TCDM_00896 (Enkurin domain-containing protein), Trypanosoma cruzi [V5BAW3]

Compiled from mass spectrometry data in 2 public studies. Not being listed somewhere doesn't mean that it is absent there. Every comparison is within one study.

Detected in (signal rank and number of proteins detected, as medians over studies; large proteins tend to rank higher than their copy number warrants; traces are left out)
  cultured cells; #1000 of 3400 (2 studies, 790 to 1200)
  cultured cells (Trypanosoma cruzi with Rattus norvegicus); #1800 of 3100 (1 study)

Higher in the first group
  metacyclic trypomastigotes vs epimastigotes, in Trypanosoma cruzi Sylvio X10 metacyclic trypomastigotes purified from culture vs Trypanosoma cruzi Sylvio X10 epimastigotes from axenic culture: 2x (n=4)